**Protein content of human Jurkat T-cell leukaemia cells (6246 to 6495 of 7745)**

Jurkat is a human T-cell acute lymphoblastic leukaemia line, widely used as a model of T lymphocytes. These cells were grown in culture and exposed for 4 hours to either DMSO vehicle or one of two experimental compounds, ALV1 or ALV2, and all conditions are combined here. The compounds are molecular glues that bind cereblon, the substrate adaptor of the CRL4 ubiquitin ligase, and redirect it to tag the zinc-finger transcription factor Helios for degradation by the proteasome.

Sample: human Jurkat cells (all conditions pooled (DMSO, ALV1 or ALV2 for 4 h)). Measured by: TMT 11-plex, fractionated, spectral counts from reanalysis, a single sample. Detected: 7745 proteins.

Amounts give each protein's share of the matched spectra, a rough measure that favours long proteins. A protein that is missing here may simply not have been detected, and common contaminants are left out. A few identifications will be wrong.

| gene | abundance (ppm) |
| --- | --- |
| ZNHIT3 | 27 |
| BAK1 | 27 |
| TIMM10B | 27 |
| CEPT1 | 27 |
| RIN3 | 27 |
| EXOSC5 | 27 |
| MCEE | 27 |
| NOCT | 27 |
| AIRIM | 27 |
| TMEM9 | 27 |
| PEF1 | 27 |
| VMA22 | 27 |
| SELENOF | 27 |
| SAR1B | 27 |
| SS18 | 27 |
| MAP1LC3B2 | 27 |
| NDUFB6 | 27 |
| KGD4 | 27 |
| VMA21 | 27 |
| ORMDL2 | 27 |
| SMIM7 | 27 |
| DERL2 | 27 |
| MRFAP1 | 27 |
| MSH3 | 27 |
| TET3 | 27 |
| NCSTN | 27 |
| STARD3NL | 27 |
| EPN2 | 27 |
| RNF187 | 27 |
| PIDD1 | 27 |
| RNF146 | 27 |
| NCOA4 | 27 |
| SCARB2 | 27 |
| ENDOG | 27 |
| ARHGAP21 | 27 |
| SLC30A9 | 27 |
| NOL12 | 27 |
| COMMD8 | 27 |
| GPATCH2 | 27 |
| RBM38 | 27 |
| ISCA1 | 27 |
| TMEM135 | 27 |
| GPS2 | 27 |
| COASY | 27 |
| TMEM11 | 27 |
| ERCC1 | 27 |
| NUDT19 | 27 |
| RETREG3 | 27 |
| SENP2 | 27 |
| ITM2C | 27 |
| SARDH | 27 |
| TOM1L2 | 27 |
| MYL4 | 27 |
| HIP1 | 27 |
| MEF2D | 27 |
| RGPD3 | 27 |
| CCDC137 | 27 |
| SESTD1 | 27 |
| CCDC71L | 27 |
| GALNT6 | 27 |
| UHMK1 | 27 |
| STON2 | 27 |
| L3HYPDH | 27 |
| CLMN | 27 |
| ZC3H10 | 27 |
| PRIMPOL | 27 |
| TEPSIN | 27 |
| PWWP2A | 27 |
| TRAIP | 27 |
| KLHL25 | 27 |
| IPPK | 27 |
| GPBP1L1 | 27 |
| ETAA1 | 27 |
| CTTNBP2NL | 27 |
| FBXL4 | 27 |
| COQ6 | 27 |
| PRELID3B | 27 |
| CBLB | 27 |
| UQCRQ | 27 |
| WDR53 | 27 |
| MLX | 27 |
| PCYOX1L | 27 |
| ABHD11 | 27 |
| HDAC10 | 27 |
| SARAF | 27 |
| HOMEZ | 27 |
| BTBD9 | 27 |
| NDFIP1 | 27 |
| MLXIP | 27 |
| CD320 | 27 |
| MRPS18A | 27 |
| UTY | 27 |
| ZNF410 | 27 |
| PIP5K1A | 27 |
| PANK3 | 27 |
| PRPF40B | 27 |
| ABLIM2 | 27 |
| SLC15A4 | 27 |
| SFXN2 | 27 |
| ZNF430 | 27 |
| ZNF277 | 27 |
| RIMKLB | 27 |
| BCLAF3 | 27 |
| CSGALNACT2 | 27 |
| ARMC5 | 27 |
| ERMP1 | 27 |
| ABCD1 | 27 |
| UXS1 | 27 |
| AJUBA | 27 |
| CNOT8 | 27 |
| B4GAT1 | 27 |
| C8orf82 | 27 |
| ERN1 | 27 |
| GCA | 27 |
| LIAS | 27 |
| ZNF428 | 27 |
| SCRN3 | 27 |
| TRIP10 | 27 |
| STK11 | 27 |
| LAIR1 | 27 |
| OGFOD2 | 27 |
| TMED1 | 23 |
| SLC38A2 | 23 |
| ATXN7L3B | 23 |
| SCAMP4 | 23 |
| SPPL2A | 23 |
| MMGT1 | 23 |
| UBE2J2 | 23 |
| MRPL23 | 23 |
| MED21 | 23 |
| ICAM2 | 23 |
| LAMTOR4 | 23 |
| ZNF593 | 23 |
| CD59 | 23 |
| GMFB | 23 |
| TUBA4A | 23 |
| TPM1 | 23 |
| GSKIP | 23 |
| PTPRCAP | 23 |
| COL7A1 | 23 |
| MED9 | 23 |
| FANCB | 23 |
| POP5 | 23 |
| TLE5 | 23 |
| TMEM259 | 23 |
| MANEA | 23 |
| NAIF1 | 23 |
| SPNS3 | 23 |
| C1orf122 | 23 |
| ACBD7 | 23 |
| UBTD2 | 23 |
| ANAPC16 | 23 |
| UQCC2 | 23 |
| ALKBH7 | 23 |
| HDAC8 | 23 |
| MFF | 23 |
| GEMIN7 | 23 |
| COA3 | 23 |
| DTWD1 | 23 |
| CDKN2D | 23 |
| TBP | 23 |
| PABIR2 | 23 |
| S100A4 | 23 |
| SP4 | 23 |
| TMEM65 | 23 |
| RMI2 | 23 |
| AGPAT1 | 23 |
| TWSG1 | 23 |
| COPRS | 23 |
| DCAF16 | 23 |
| ALKBH4 | 23 |
| ERG28 | 23 |
| MKRN1 | 23 |
| PCGF3 | 23 |
| ID3 | 23 |
| CHCHD2 | 23 |
| UFM1 | 23 |
| BCL7B | 23 |
| C11orf98 | 23 |
| STX10 | 23 |
| SMIM26 | 23 |
| ZNHIT1 | 23 |
| SSNA1 | 23 |
| CLK2 | 23 |
| LMO4 | 23 |
| OTUD3 | 23 |
| TENT5C | 23 |
| ZNF746 | 23 |
| LPCAT3 | 23 |
| HACD2 | 23 |
| CMC1 | 23 |
| LAX1 | 23 |
| CHCHD7 | 23 |
| TMUB1 | 23 |
| LYRM4 | 23 |
| COA4 | 23 |
| CDIN1 | 23 |
| CDK19 | 23 |
| MICAL2 | 23 |
| MIDN | 23 |
| NDUFB1 | 23 |
| PVR | 23 |
| STOM | 23 |
| CD1C | 23 |
| NDUFA8 | 23 |
| DAD1 | 23 |
| TXNL4B | 23 |
| POLR3H | 23 |
| SPOP | 23 |
| UTP14C | 23 |
| FAIM | 23 |
| PODXL | 23 |
| LIPT2 | 23 |
| MAGED4 | 23 |
| ISG20 | 23 |
| SFR1 | 23 |
| TGDS | 23 |
| SLC16A3 | 23 |
| TENT4A | 23 |
| PPP2R5B | 23 |
| ATAD3B | 23 |
| KBTBD6 | 23 |
| SBNO2 | 23 |
| BTRC | 23 |
| TTN | 23 |
| ASB3 | 23 |
| SLC12A4 | 23 |
| RAD51B | 23 |
| ALDH1A2 | 23 |
| BCHE | 23 |
| CD55 | 23 |
| UBIAD1 | 23 |
| TEFM | 23 |
| HOOK2 | 23 |
| GANC | 23 |
| METTL6 | 23 |
| RIPOR1 | 23 |
| NCR3LG1 | 23 |
| GPR107 | 23 |
| CCNC | 23 |
| TADA2A | 23 |
| PAX9 | 23 |
| GFRA1 | 23 |
| AP3S2 | 23 |
| NMT2 | 23 |
| RNF115 | 23 |
| R3HCC1 | 23 |
| ZNF777 | 23 |
| TMEM38B | 23 |
| SIL1 | 23 |